## ppp1r14c – ADP-ribosylation factor in Xenopus tropicalis

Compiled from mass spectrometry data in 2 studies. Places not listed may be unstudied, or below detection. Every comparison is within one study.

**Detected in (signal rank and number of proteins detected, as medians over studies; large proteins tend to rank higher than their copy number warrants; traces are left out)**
- toe tip; #350 of 2300 (1 study)
- toe tip with claw; #420 of 2100 (1 study)
- back skin; #410 of 2100 (1 study)

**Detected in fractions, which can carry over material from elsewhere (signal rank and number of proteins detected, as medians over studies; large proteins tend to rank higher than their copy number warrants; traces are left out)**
- skin, stratum corneum; #230 of 1200 (1 study)